Reticulocalbin 2 (RCN2), Chlorocebus sabaeus [A0A0D9RQD5]

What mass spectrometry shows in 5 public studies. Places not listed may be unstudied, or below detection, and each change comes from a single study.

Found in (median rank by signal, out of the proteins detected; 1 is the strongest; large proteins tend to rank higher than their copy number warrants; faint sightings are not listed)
Vero E6 cells (Chlorocebus sabaeus with Severe acute respiratory syndrome coronavirus 2) | no. 1400 of 4300 (4 studies, 1000 to 3000)
COS-7 cells | no. 2100 of 7900 (1 study)
Vero E6 cells | no. 2200 of 5100 (2 studies, 1300 to 3100)